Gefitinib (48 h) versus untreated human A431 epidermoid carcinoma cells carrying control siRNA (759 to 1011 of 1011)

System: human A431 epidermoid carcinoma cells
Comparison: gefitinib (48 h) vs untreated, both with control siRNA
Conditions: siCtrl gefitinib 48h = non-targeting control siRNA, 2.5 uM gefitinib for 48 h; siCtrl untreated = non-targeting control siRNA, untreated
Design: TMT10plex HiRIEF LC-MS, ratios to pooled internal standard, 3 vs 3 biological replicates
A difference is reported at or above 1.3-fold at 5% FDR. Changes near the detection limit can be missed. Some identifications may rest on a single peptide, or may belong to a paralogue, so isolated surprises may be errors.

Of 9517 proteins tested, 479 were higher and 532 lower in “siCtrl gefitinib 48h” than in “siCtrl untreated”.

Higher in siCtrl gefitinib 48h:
symbol	name	fold	same direction in
FTL	Ferritin light chain	1.3-fold	3/3
OSBPL7	Oxysterol-binding protein-related protein 7	1.3-fold	3/3
KCNAB2	Voltage-gated potassium channel subunit beta-2	1.3-fold	3/3
TCP11L1	T-complex protein 11-like protein 1	1.3-fold	3/3
ALCAM	CD166 antigen	1.3-fold	3/3
LIPA	lipase A, lysosomal acid type	1.3-fold	3/3
ZNF112	Zinc finger protein 112	1.3-fold	3/3
H1-0	Histone H1.0	1.3-fold	3/3
RBP1	Retinol-binding protein 1	1.3-fold	3/3
DCAF6	DDB1- and CUL4-associated factor 6	1.3-fold	3/3
CAST	calpastatin	1.3-fold	3/3
PLD1	Phospholipase D1	1.3-fold	3/3
SLC25A1	Tricarboxylate transport protein, mitochondrial	1.3-fold	3/3
NAGA	Alpha-N-acetylgalactosaminidase	1.3-fold	3/3
SPNS1	Protein spinster homolog 1	1.3-fold	3/3
SNAP25	synaptosome associated protein 25	1.3-fold	3/3
MANBA	mannosidase beta	1.3-fold	3/3
HSD17B11	hydroxysteroid 17-beta dehydrogenase 11	1.3-fold	3/3
CUEDC1	CUE domain-containing protein 1	1.3-fold	3/3
PLXNB2	Plexin-B2	1.3-fold	3/3
CPEB3	Cytoplasmic polyadenylation element-binding protein 3	1.3-fold	3/3
MCCC1	Methylcrotonoyl-CoA carboxylase subunit alpha, mitochondrial	1.3-fold	3/3
CASP10	Caspase-10	1.3-fold	3/3
CUL9	Cullin-9	1.3-fold	3/3
PROM2	Prominin-2	1.3-fold	3/3
FBXO2	F-box protein 2	1.3-fold	3/3
GNS	N-acetylglucosamine-6-sulfatase	1.3-fold	3/3
PLD3	5'-3' exonuclease PLD3	1.3-fold	3/3
BORCS6	BLOC-1-related complex subunit 6	1.3-fold	3/3
MYO1F	myosin IF	1.3-fold	3/3
PNPLA2	Patatin-like phospholipase domain-containing protein 2	1.3-fold	3/3
PNPLA6	patatin like phospholipase domain containing 6	1.3-fold	3/3
FILIP1L	Filamin A-interacting protein 1-like	1.3-fold	3/3
PLXNB3	Plexin-B3	1.3-fold	3/3
POF1B	Protein POF1B	1.3-fold	3/3
CLSTN3	calsyntenin 3	1.3-fold	3/3
SIDT2	SID1 transmembrane family member 2	1.3-fold	3/3
IFT140	Intraflagellar transport protein 140 homolog	1.3-fold	3/3
CYBRD1	Plasma membrane ascorbate-dependent reductase CYBRD1	1.3-fold	3/3
PRXL2A	Peroxiredoxin-like 2A	1.3-fold	3/3
FBXW8	F-box and WD repeat domain containing 8	1.3-fold	3/3
MAGI1	membrane associated guanylate kinase, WW and PDZ domain containing 1	1.3-fold	3/3
ENTPD5	Nucleoside diphosphate phosphatase ENTPD5	1.3-fold	3/3
ABHD3	Phospholipase ABHD3	1.3-fold	3/3
CARD14	Caspase recruitment domain-containing protein 14	1.3-fold	3/3
RAB27B	Ras-related protein Rab-27B	1.3-fold	3/3
CCDC92	Coiled-coil domain-containing protein 92	1.3-fold	3/3
DIRC2	disrupted in renal carcinoma 2	1.3-fold	3/3
SLC25A42	Mitochondrial coenzyme A transporter SLC25A42	1.3-fold	3/3
ZNF385A	zinc finger protein 385A	1.3-fold	3/3
MPP7	MAGUK p55 subfamily member 7	1.3-fold	3/3
MAPK8IP3	mitogen-activated protein kinase 8 interacting protein 3	1.3-fold	3/3
PSEN2	Presenilin-2	1.3-fold	3/3
AFMID	Kynurenine formamidase	1.3-fold	3/3
CYP2S1	Cytochrome P450 2S1	1.3-fold	3/3
ANXA4	Annexin A4	1.3-fold	3/3
MPZL3	Myelin protein zero-like protein 3	1.3-fold	3/3
CD109	CD109 antigen	1.3-fold	3/3
EHD2	EH domain-containing protein 2	1.3-fold	3/3
SENP8	Sentrin-specific protease 8	1.3-fold	3/3
LGALS9	galectin 9	1.3-fold	3/3
DUSP16	Dual specificity protein phosphatase 16	1.3-fold	3/3
FAM114A1	Protein NOXP20	1.3-fold	3/3
DUSP10	Dual specificity protein phosphatase 10	1.3-fold	3/3
TMEM51	transmembrane protein 51	1.3-fold	3/3
LAMP2	Lysosome-associated membrane glycoprotein 2	1.3-fold	3/3
IDH2	Isocitrate dehydrogenase [NADP], mitochondrial	1.3-fold	3/3
TTC39A	tetratricopeptide repeat domain 39A	1.3-fold	3/3
GAREM1	GRB2-associated and regulator of MAPK protein 1	1.3-fold	3/3
SLC22A18	solute carrier family 22 member 18	1.3-fold	3/3
NIPSNAP3A	Protein NipSnap homolog 3A	1.3-fold	3/3
CNNM4	Metal transporter CNNM4	1.3-fold	3/3
CAMK2G	Calcium/calmodulin-dependent protein kinase type II subunit gamma	1.3-fold	3/3
ZNF516	Zinc finger protein 516	1.3-fold	3/3
SH3BGRL	Adapter SH3BGRL	1.3-fold	3/3
ABHD4	(Lyso)-N-acylphosphatidylethanolamine lipase	1.3-fold	3/3
TBC1D32	Protein broad-minded	1.3-fold	3/3
CLN3	CLN3, battenin	1.3-fold	3/3
SLC39A11	solute carrier family 39 member 11	1.3-fold	3/3
GRTP1	Growth hormone-regulated TBC protein 1	1.3-fold	3/3
TCIRG1	V-type proton ATPase 116 kDa subunit a 3	1.3-fold	3/3
SERPINB1	Leukocyte elastase inhibitor	1.3-fold	3/3
PPBP	Platelet basic protein	1.3-fold	3/3
ACADSB	Short/branched chain specific acyl-CoA dehydrogenase, mitochondrial	1.3-fold	3/3
CGN	Cingulin	1.3-fold	3/3
NHLRC3	NHL repeat-containing protein 3	1.3-fold	3/3
TP63	Tumor protein 63	1.3-fold	3/3
ALDH4A1	Delta-1-pyrroline-5-carboxylate dehydrogenase, mitochondrial	1.3-fold	3/3
DPYSL4	dihydropyrimidinase like 4	1.3-fold	3/3
PDPR	Pyruvate dehydrogenase phosphatase regulatory subunit, mitochondrial	1.3-fold	3/3
PPP1R12C	Protein phosphatase 1 regulatory subunit 12C	1.3-fold	3/3
TRIM29	Tripartite motif-containing protein 29	1.3-fold	3/3
FBLL1	RNA 2'-O-methyltransferase FBLL1	1.3-fold	3/3
MYO9B	Unconventional myosin-IXb	1.3-fold	3/3
HDAC8	Histone deacetylase 8	1.3-fold	3/3
WDSUB1	WD repeat, SAM and U-box domain-containing protein 1	1.3-fold	3/3
PRMT2	Protein arginine N-methyltransferase 2	1.3-fold	3/3
PCMTD1	Protein-L-isoaspartate O-methyltransferase domain-containing protein 1	1.3-fold	3/3
PCCA	Propionyl-CoA carboxylase alpha chain, mitochondrial	1.3-fold	3/3
COQ8B	Atypical kinase COQ8B, mitochondrial	1.3-fold	3/3

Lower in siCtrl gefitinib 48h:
gene	name	fold	same direction in
PARP2	poly(ADP-ribose) polymerase 2	1.4-fold	3/3
CTU1	Cytoplasmic tRNA 2-thiolation protein 1	1.4-fold	3/3
ALKBH2	alkB homolog 2, alpha-ketoglutarate dependent dioxygenase	1.4-fold	3/3
CCDC50	Coiled-coil domain-containing protein 50	1.4-fold	3/3
POLR2L	DNA-directed RNA polymerases I, II, and III subunit RPABC5	1.4-fold	3/3
LIG1	DNA ligase 1	1.4-fold	3/3
CETN3	centrin 3	1.4-fold	3/3
STC2	Stanniocalcin-2	1.4-fold	3/3
POLA1	DNA polymerase alpha 1, catalytic subunit	1.4-fold	3/3
MAP4K4	mitogen-activated protein kinase kinase kinase kinase 4	1.4-fold	3/3
DPH1	diphthamide biosynthesis 1	1.4-fold	3/3
UTP4	U3 small nucleolar RNA-associated protein 4 homolog	1.4-fold	3/3
B4GALT5	Beta-1,4-galactosyltransferase 5	1.4-fold	3/3
NOPCHAP1	NOP protein chaperone 1	1.4-fold	3/3
MRTO4	mRNA turnover protein 4 homolog	1.4-fold	3/3
DYRK2	Dual specificity tyrosine-phosphorylation-regulated kinase 2	1.4-fold	3/3
C1orf112	chromosome 1 open reading frame 112	1.4-fold	3/3
YBX1	Y-box-binding protein 1	1.4-fold	3/3
GEMIN4	gem nuclear organelle associated protein 4	1.4-fold	3/3
STAMBPL1	AMSH-like protease	1.4-fold	3/3
CEP70	Centrosomal protein of 70 kDa	1.4-fold	3/3
RTF2	Replication termination factor 2	1.4-fold	3/3
POLQ	DNA polymerase theta	1.4-fold	3/3
ZBTB9	zinc finger and BTB domain containing 9	1.4-fold	3/3
FIGNL1	Fidgetin-like protein 1	1.4-fold	3/3
GEN1	Flap endonuclease GEN homolog 1	1.4-fold	3/3
MIER3	Mesoderm induction early response protein 3	1.4-fold	3/3
KCTD5	BTB/POZ domain-containing protein KCTD5	1.4-fold	3/3
MALSU1	Mitochondrial assembly of ribosomal large subunit protein 1	1.4-fold	3/3
ALAS1	5-aminolevulinate synthase, non-specific, mitochondrial	1.4-fold	3/3
CASP2	Caspase-2	1.4-fold	3/3
TRMT6	tRNA (adenine(58)-N(1))-methyltransferase non-catalytic subunit TRM6	1.4-fold	3/3
PDCL3	Phosducin-like protein 3	1.4-fold	3/3
YAF2	YY1-associated factor 2	1.3-fold	3/3
ZNHIT6	Box C/D snoRNA protein 1	1.3-fold	3/3
TOMM7	translocase of outer mitochondrial membrane 7	1.3-fold	3/3
TNIK	TRAF2 and NCK-interacting protein kinase	1.3-fold	3/3
HECTD1	E3 ubiquitin-protein ligase HECTD1	1.3-fold	3/3
RAD51C	RAD51 paralog C	1.3-fold	3/3
MTRR	Methionine synthase reductase	1.3-fold	3/3
LAMB3	Laminin subunit beta-3	1.3-fold	3/3
PNO1	RNA-binding protein PNO1	1.3-fold	3/3
PDCD2L	Programmed cell death protein 2-like	1.3-fold	3/3
MKLN1	Muskelin	1.3-fold	3/3
RRP36	Ribosomal RNA processing protein 36 homolog	1.3-fold	3/3
SLX9	Ribosome biogenesis protein SLX9 homolog	1.3-fold	3/3
GNL2	Nucleolar GTP-binding protein 2	1.3-fold	3/3
AFAP1	Actin filament-associated protein 1	1.3-fold	3/3
CDK4	Cyclin-dependent kinase 4	1.3-fold	3/3
KIF20A	Kinesin-like protein KIF20A	1.3-fold	3/3
VCPKMT	Protein N-lysine methyltransferase METTL21D	1.3-fold	3/3
DHX33	ATP-dependent RNA helicase DHX33	1.3-fold	3/3
LTO1	Protein LTO1 homolog	1.3-fold	3/3
SCNM1	Sodium channel modifier 1	1.3-fold	3/3
WDHD1	WD repeat and HMG-box DNA-binding protein 1	1.3-fold	3/3
NOL11	Nucleolar protein 11	1.3-fold	3/3
CEP20	Centrosomal protein 20	1.3-fold	3/3
POLR2K	DNA-directed RNA polymerases I, II, and III subunit RPABC4	1.3-fold	3/3
CLUH	Clustered mitochondria protein homolog	1.3-fold	3/3
ESF1	ESF1 homolog	1.3-fold	3/3
CASP8AP2	caspase 8 associated protein 2	1.3-fold	3/3
ZC3H8	zinc finger CCCH-type containing 8	1.3-fold	3/3
YRDC	Threonylcarbamoyl-AMP synthase	1.3-fold	3/3
ZNF217	Zinc finger protein 217	1.3-fold	3/3
JUND	Transcription factor JunD	1.3-fold	3/3
FBXO25	F-box only protein 25	1.3-fold	3/3
HSBP1	Heat shock factor-binding protein 1	1.3-fold	3/3
RHOF	Rho-related GTP-binding protein RhoF	1.3-fold	3/3
AXL	Tyrosine-protein kinase receptor UFO	1.3-fold	3/3
NSD2	Histone-lysine N-methyltransferase NSD2	1.3-fold	3/3
SIVA1	SIVA1 apoptosis inducing factor	1.3-fold	3/3
NPDC1	Neural proliferation differentiation and control protein 1	1.3-fold	3/3
USP36	Ubiquitin carboxyl-terminal hydrolase 36	1.3-fold	3/3
POLR1E	DNA-directed RNA polymerase I subunit RPA49	1.3-fold	3/3
GINS3	DNA replication complex GINS protein PSF3	1.3-fold	3/3
CSPP1	centrosome and spindle pole associated protein 1	1.3-fold	3/3
SATB2	DNA-binding protein SATB2	1.3-fold	3/3
CRY1	Cryptochrome-1	1.3-fold	3/3
POLE2	DNA polymerase epsilon subunit 2	1.3-fold	3/3
ZNF227	Zinc finger protein 227	1.3-fold	3/3
ENSP00000371576.4		1.3-fold	3/3
ENSP00000477208.1		1.3-fold	3/3
BTRC	F-box/WD repeat-containing protein 1A	1.3-fold	3/3
NSUN5	28S rRNA (cytosine-C(5))-methyltransferase	1.3-fold	3/3
NUF2	Kinetochore protein Nuf2	1.3-fold	3/3
ATP6AP1	V-type proton ATPase subunit S1	1.3-fold	3/3
TIMM23	Mitochondrial import inner membrane translocase subunit Tim23	1.3-fold	3/3
TONSL	Tonsoku-like protein	1.3-fold	3/3
E2F5	Transcription factor E2F5	1.3-fold	3/3
PLAGL2	Zinc finger protein PLAGL2	1.3-fold	3/3
TTLL4	tubulin tyrosine ligase like 4	1.3-fold	3/3
SMIM26	Small integral membrane protein 26	1.3-fold	3/3
ZNF106	Zinc finger protein 106	1.3-fold	3/3
SLC7A1	High affinity cationic amino acid transporter 1	1.3-fold	3/3
EID2	EP300-interacting inhibitor of differentiation 2	1.3-fold	3/3
KLHL21	Kelch-like protein 21	1.3-fold	3/3
MBD3	Methyl-CpG-binding domain protein 3	1.3-fold	3/3
NOP16	Nucleolar protein 16	1.3-fold	3/3
AKIP1	A-kinase-interacting protein 1	1.3-fold	3/3
TOP3A	DNA topoisomerase 3-alpha	1.3-fold	3/3
SRPK1	SRSF protein kinase 1	1.3-fold	3/3
TNFRSF10D	Tumor necrosis factor receptor superfamily member 10D	1.3-fold	3/3
SLC39A8	solute carrier family 39 member 8	1.3-fold	3/3
RADX	RPA-related protein RADX	1.3-fold	3/3
MCMBP	Mini-chromosome maintenance complex-binding protein	1.3-fold	3/3
CHRNA5	cholinergic receptor nicotinic alpha 5 subunit	1.3-fold	3/3
KIF24	Kinesin-like protein KIF24	1.3-fold	3/3
GLRX2	Glutaredoxin-2, mitochondrial	1.3-fold	3/3
LTV1	Protein LTV1 homolog	1.3-fold	3/3
SLFN11	Schlafen family member 11	1.3-fold	3/3
PCGF6	Polycomb group RING finger protein 6	1.3-fold	3/3
ELL2	RNA polymerase II elongation factor ELL2	1.3-fold	3/3
MTHFD2	Bifunctional methylenetetrahydrofolate dehydrogenase/cyclohydrolase, mitochondrial	1.3-fold	3/3
ATRAID	all-trans retinoic acid induced differentiation factor	1.3-fold	3/3
CUEDC2	CUE domain-containing protein 2	1.3-fold	3/3
CCBE1	collagen and calcium binding EGF domains 1	1.3-fold	3/3
EEF1D	eukaryotic translation elongation factor 1 delta	1.3-fold	3/3
POLH	DNA polymerase eta	1.3-fold	3/3
TRMT1	tRNA (guanine(26)-N(2))-dimethyltransferase	1.3-fold	3/3
TAF1B	TATA box-binding protein-associated factor RNA polymerase I subunit B	1.3-fold	3/3
TCF3	Transcription factor E2-alpha	1.3-fold	3/3
THAP9	DNA transposase THAP9	1.3-fold	3/3
GINS2	DNA replication complex GINS protein PSF2	1.3-fold	3/3
YBX3	Y-box-binding protein 3	1.3-fold	3/3
OAF	Out at first protein homolog	1.3-fold	3/3
BTBD1	BTB/POZ domain-containing protein 1	1.3-fold	3/3
MNS1	Meiosis-specific nuclear structural protein 1	1.3-fold	3/3
RAB34	RAB34, member RAS oncogene family	1.3-fold	3/3
RPF1	Ribosome production factor 1	1.3-fold	3/3
MTFR2	mitochondrial fission regulator 2	1.3-fold	3/3
TMEM177	Transmembrane protein 177	1.3-fold	3/3
PSMC3IP	Homologous-pairing protein 2 homolog	1.3-fold	3/3
PCBP2	poly(rC) binding protein 2	1.3-fold	3/3
SRFBP1	Serum response factor-binding protein 1	1.3-fold	3/3
POLE4	DNA polymerase epsilon subunit 4	1.3-fold	3/3
SLC3A2	Amino acid transporter heavy chain SLC3A2	1.3-fold	3/3
ITPRIP	Inositol 1,4,5-trisphosphate receptor-interacting protein	1.3-fold	3/3
RTEL1	Regulator of telomere elongation helicase 1	1.3-fold	3/3
SPHK1	Sphingosine kinase 1	1.3-fold	3/3
TSPAN4	tetraspanin 4	1.3-fold	3/3
TOB2	Protein Tob2	1.3-fold	3/3
TTF2	Transcription termination factor 2	1.3-fold	3/3
IKZF5	Zinc finger protein Pegasus	1.3-fold	3/3
RNF115	E3 ubiquitin-protein ligase RNF115	1.3-fold	3/3
HSPA8	Heat shock cognate 71 kDa protein	1.3-fold	3/3
WDR74	WD repeat domain 74	1.3-fold	3/3
ABCF2	ATP-binding cassette sub-family F member 2	1.3-fold	3/3
CALB2	Calretinin	1.3-fold	3/3
SPRTN	DNA-dependent metalloprotease SPRTN	1.3-fold	3/3
CAPRIN1	Caprin-1	1.3-fold	3/3
ZNF444	Zinc finger protein 444	1.3-fold	3/3
SELENOK	selenoprotein K	1.3-fold	3/3
NCAPH2	non-SMC condensin II complex subunit H2	1.3-fold	3/3